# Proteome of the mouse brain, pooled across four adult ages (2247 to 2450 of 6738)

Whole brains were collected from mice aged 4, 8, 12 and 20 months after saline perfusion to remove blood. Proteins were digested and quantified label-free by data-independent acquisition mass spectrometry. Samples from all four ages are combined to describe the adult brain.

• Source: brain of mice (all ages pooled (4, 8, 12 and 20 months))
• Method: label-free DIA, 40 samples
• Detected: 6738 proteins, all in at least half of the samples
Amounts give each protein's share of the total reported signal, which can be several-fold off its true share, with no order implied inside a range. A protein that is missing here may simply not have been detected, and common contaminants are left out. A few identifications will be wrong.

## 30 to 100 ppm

| gene | protein |
| --- | --- |
| Acbd6 | Acyl-CoA-binding domain-containing protein 6 |
| Acsl3 | Fatty acid CoA ligase Acsl3 |
| Adrm1 | Proteasomal ubiquitin receptor ADRM1 |
| Afdn | Afadin |
| Apbb1 | Amyloid beta precursor protein binding family B member 1 |
| Apex1 | DNA repair nuclease/redox regulator APEX1 |
| Aprt | Adenine phosphoribosyltransferase |
| Arhgap5 | Rho GTPase-activating protein 5 |
| Arhgef12 | Rho guanine nucleotide exchange factor 12 |
| Arl1 | ADP-ribosylation factor-like protein 1 |
| Atxn2l | Ataxin-2-like protein |
| Bax | Apoptosis regulator BAX |
| Bcap31 | B-cell receptor-associated protein 31 |
| Bcl2l13 | Bcl-2-like protein 13 |
| Bclaf1 | Bcl-2-associated transcription factor 1 |
| Bola1 | BolA-like protein 1 |
| C4b | Complement C4-B |
| Cab39l | Calcium-binding protein 39-like |
| Cacna1e | Voltage-dependent R-type calcium channel subunit alpha-1E |
| Cacna2d3 | Voltage-dependent calcium channel subunit alpha-2/delta-3 |
| Camkk2 | Calcium/calmodulin-dependent protein kinase kinase 2 |
| Capn1 | Calpain-1 catalytic subunit |
| Cavin1 | Caveolae-associated protein 1 |
| Chmp6 | Charged multivesicular body protein 6 |
| Chn1 | N-chimaerin |
| Chordc1 | Cysteine and histidine-rich domain-containing protein 1 |
| Cit | Citron Rho-interacting kinase |
| Clasp1 | CLIP-associating protein 1 |
| Clptm1 | Putative lipid scramblase CLPTM1 |
| Clstn1 | Calsyntenin-1 |
| Cmbl | Carboxymethylenebutenolidase homolog |
| Cnksr2 | Connector enhancer of kinase suppressor of ras 2 |
| Cntfr | Ciliary neurotrophic factor receptor subunit alpha |
| Copb1 | Coatomer subunit beta |
| Cpne1 | Copine-1 |
| Cpt1a | Carnitine O-palmitoyltransferase 1, liver isoform |
| Cryzl1 | Quinone oxidoreductase-like protein 1 |
| Cryzl2 | Quinone oxidoreductase-like protein 2 |
| Csnk1d | Casein kinase I isoform delta |
| Ctbp2 | C-terminal-binding protein 2 |
| Ctnnd1 | Catenin delta-1 |
| Cttnbp2 | Cortactin-binding protein 2 |
| Cyld | Ubiquitin carboxyl-terminal hydrolase CYLD |
| Cystm1 | Cysteine-rich and transmembrane domain-containing protein 1 |
| Czib | CXXC motif containing zinc binding protein |
| Daam2 | Disheveled-associated activator of morphogenesis 2 |
| Dad1 | Dolichyl-diphosphooligosaccharide--protein glycosyltransferase subunit DAD1 |
| Dgki | Diacylglycerol kinase iota |
| Dip2a | Disco-interacting protein 2 homolog A |
| Dip2b | Disco-interacting protein 2 homolog B |
| Dlgap2 | Disks large-associated protein 2 |
| Dlgap4 | Disks large-associated protein 4 |
| Dusp15 | Dual specificity protein phosphatase 15 |
| Eci2 | Enoyl-CoA delta isomerase 2 |
| Efnb3 | Ephrin-B3 |
| Eif3d | Eukaryotic translation initiation factor 3 subunit D |
| Eif3f | Eukaryotic translation initiation factor 3 subunit F |
| Eif6 | Eukaryotic translation initiation factor 6 |
| Emc8 | ER membrane protein complex subunit 8 |
| Epn2 | Epsin-2 |
| Exoc4 | Exocyst complex component 4 |
| Faah | Fatty-acid amide hydrolase 1 |
| Fahd1 | Oxaloacetate tautomerase FAHD1, mitochondrial |
| FAM120A | Constitutive coactivator of PPAR-gamma-like protein 1 |
| Fam219a | 2310028H24Rik protein |
| Fam81a | Protein FAM81A |
| Farsa | Phenylalanine--tRNA ligase alpha subunit |
| Fkbp1b | Peptidyl-prolyl cis-trans isomerase FKBP1B |
| Fmnl2 | Formin-like protein 2 |
| Fn3k | Fructosamine-3-kinase |
| Fry | Protein furry homolog |
| Fubp3 | Far upstream element (FUSE)-binding protein 3 |
| G3bp1 | Ras GTPase-activating protein-binding protein 1 |
| Gak | Cyclin-G-associated kinase |
| Gapvd1 | GTPase-activating protein and VPS9 domain-containing protein 1 |
| Gcdh | Glutaryl-CoA dehydrogenase, mitochondrial |
| Gclc | Glutamate--cysteine ligase catalytic subunit |
| Gfod1 | Glucose-fructose oxidoreductase domain-containing protein 1 |
| Gjc3 | Gap junction gamma-3 protein |
| Gmppb | Mannose-1-phosphate guanylyltransferase catalytic subunit beta |
| H1-1 | Histone H1.1 |
| Hap1 | Huntingtin-associated protein 1 |
| Hccs | Holocytochrome c-type synthase |
| Hdhd3 | Haloacid dehalogenase-like hydrolase domain-containing protein 3 |
| Hdlbp | Vigilin |
| Hectd3 | E3 ubiquitin-protein ligase HECTD3 |
| Hint3 | Adenosine 5'-monophosphoramidase HINT3 |
| Hsdl2 | Hydroxysteroid dehydrogenase-like protein 2 |
| Ik | Protein Red |
| Isca2 | Iron-sulfur cluster assembly 2 homolog, mitochondrial |
| Kif5b | Kinesin-1 heavy chain |
| Kyat3 | Kynurenine--oxoglutarate transaminase 3 |
| Lamp5 | Lysosome-associated membrane glycoprotein 5 |
| Lcp1 | Plastin-2 |
| Limch1 | LIM and calponin homology domains-containing protein 1 |
| Lpgat1 | Acyl-CoA:lysophosphatidylglycerol acyltransferase 1 |
| Lrrc7 | Leucine-rich repeat-containing protein 7 |
| Lsm6 | U6 snRNA-associated Sm-like protein LSm6 |
| Luc7l2 | Putative RNA-binding protein Luc7-like 2 |
| Macrod2 | ADP-ribose glycohydrolase MACROD2 |
| Mbnl2 | Muscleblind-like protein 2 |
| Mical3 | [F-actin]-monooxygenase MICAL3 |
| Mpdu1 | Mannose-P-dolichol utilization defect 1 protein |
| Mtap | S-methyl-5'-thioadenosine phosphorylase |
| Myh14 | Myosin-14 |
| Myo6 | Unconventional myosin-VI |
| Ndel1 | Nuclear distribution protein nudE-like 1 |
| Ndufaf2 | NADH dehydrogenase [ubiquinone] 1 alpha subcomplex assembly factor 2 |
| Ndufaf3 | NADH dehydrogenase [ubiquinone] 1 alpha subcomplex assembly factor 3 |
| Nit2 | Omega-amidase NIT2 |
| Numb | Protein numb homolog |
| Osbp | Oxysterol-binding protein 1 |
| Osbpl8 | Oxysterol-binding protein-related protein 8 |
| Ostf1 | Osteoclast-stimulating factor 1 |
| Otud7b | OTU domain-containing protein 7B |
| Oxsr1 | Serine/threonine-protein kinase OSR1 |
| Pabpn1 | Polyadenylate-binding protein 2 |
| Pafah1b3 | Platelet-activating factor acetylhydrolase IB subunit alpha1 |
| Pank4 | 4'-phosphopantetheine phosphatase |
| Pcbp3 | Poly(rC)-binding protein 3 |
| Pcnp | PEST proteolytic signal-containing nuclear protein |
| Pgm5 | Phosphoglucomutase-like protein 5 |
| Pik3c2g | Phosphatidylinositol 3-kinase C2 domain-containing subunit gamma |
| Plbd2 | Putative phospholipase B-like 2 |
| Plch2 | 1-phosphatidylinositol 4,5-bisphosphate phosphodiesterase eta-2 |
| Plcl1 | Inactive phospholipase C-like protein 1 |
| Plcl2 | Inactive phospholipase C-like protein 2 |
| Plekhb1 | Pleckstrin homology domain-containing family B member 1 |
| Poldip2 | Polymerase delta-interacting protein 2 |
| Ppfia4 | Liprin-alpha 4 |
| Ppp1r2 | Protein phosphatase inhibitor 2 |
| Ppp2r2d | Serine/threonine-protein phosphatase 2A 55 kDa regulatory subunit B delta isoform |
| Ppp2r5a | Serine/threonine-protein phosphatase 2A 56 kDa regulatory subunit alpha isoform |
| Ppp2r5b | Serine/threonine-protein phosphatase 2A 56 kDa regulatory subunit beta isoform |
| Prkar1b | cAMP-dependent protein kinase type I-beta regulatory subunit |
| Prune1 | Exopolyphosphatase PRUNE1 |
| Ptges2 | Prostaglandin E synthase 2 |
| Ptk2 | Focal adhesion kinase 1 |
| Ptpn23 | Tyrosine-protein phosphatase non-receptor type 23 |
| Ptpn5 | Tyrosine-protein phosphatase non-receptor type 5 |
| Puf60 | Poly(U)-binding-splicing factor PUF60 |
| Rab23 | Ras-related protein Rab-23 |
| Rab39b | Ras-related protein Rab-39B |
| Rab3gap1 | Rab3 GTPase-activating protein catalytic subunit |
| Rabgap1 | Rab GTPase-activating protein 1 |
| Rabl6 | Rab-like protein 6 |
| Rad23a | UV excision repair protein RAD23 homolog A |
| Ranbp3 | Ran-binding protein 3 |
| Rcc1 | Regulator of chromosome condensation |
| Relch | RAB11-binding protein RELCH |
| Rexo2 | Oligoribonuclease, mitochondrial |
| Rmdn1 | Regulator of microtubule dynamics protein 1 |
| RO60 | RNA-binding protein Ro60 |
| Rps6ka1 | Ribosomal protein S6 kinase alpha-1 |
| Rsu1 | Ras suppressor protein 1 |
| Ruvbl1 | RuvB-like 1 |
| Ryr2 | Ryanodine receptor 2 |
| Sbds | Ribosome maturation protein SBDS |
| Selenot | Thioredoxin reductase-like selenoprotein T |
| Sema7a | Semaphorin-7A |
| Sf3a2 | Splicing factor 3A subunit 2 |
| Sh3gl3 | Endophilin-A3 |
| Shd | SH2 domain-containing adapter protein D |
| Slc30a9 | Proton-coupled zinc antiporter SLC30A9, mitochondrial |
| Snx30 | Sorting nexin-30 |
| Snx4 | Sorting nexin-4 |
| Snx6 | Sorting nexin-6 |
| Sorbs1 | Sorbin and SH3 domain-containing protein 1 |
| Sort1 | Sortilin |
| Spag9 | C-Jun-amino-terminal kinase-interacting protein 4 |
| Spcs2 | Signal peptidase complex subunit 2 |
| Srrt | Serrate RNA effector molecule homolog |
| Srsf4 | Serine/arginine-rich splicing factor 4 |
| Stard10 | START domain-containing protein 10 |
| Stim1 | Stromal interaction molecule 1 |
| Stk32c | Serine/threonine-protein kinase 32C |
| Stub1 | E3 ubiquitin-protein ligase CHIP |
| Syne1 | Nesprin-1 |
| Syt5 | Synaptotagmin-5 |
| Tigar | Fructose-2,6-bisphosphatase TIGAR |
| Tm9sf3 | Transmembrane 9 superfamily member 3 |
| Tmed7 | Transmembrane p24-trafficking protein 7 |
| Tnks1bp1 | 182 kDa tankyrase-1-binding protein |
| Tomm34 | Mitochondrial import receptor subunit TOM34 |
| Trappc2 | Trafficking protein particle complex subunit 2 |
| Trappc6b | Trafficking protein particle complex subunit 6B |
| Tsfm | Elongation factor Ts, mitochondrial |
| Tsg101 | Tumor susceptibility gene 101 protein |
| Tusc2 | Tumor suppressor candidate 2 |
| Uba5 | Ubiquitin-like modifier-activating enzyme 5 |
| Ubap2l | Ubiquitin-associated protein 2-like |
| Ubash3b | Ubiquitin-associated and SH3 domain-containing protein B |
| Ube2z | Ubiquitin-conjugating enzyme E2 Z |
| Ubl4a | Ubiquitin-like protein 4A |
| Uchl5 | Ubiquitin carboxyl-terminal hydrolase isozyme L5 |
| Ufc1 | Ubiquitin-fold modifier-conjugating enzyme 1 |
| Usp15 | Ubiquitin carboxyl-terminal hydrolase 15 |
| Vcpip1 | Deubiquitinating protein VCPIP1 |
| Vps25 | Vacuolar protein-sorting-associated protein 25 |
| Vps53 | Vacuolar protein sorting-associated protein 53 homolog |
| Vps9d1 | VPS9 domain-containing protein 1 |
| Wdr77 | Methylosome protein WDR77 |
| Wfs1 | Wolframin |
| Znf207 | BUB3-interacting and GLEBS motif-containing protein ZNF207 |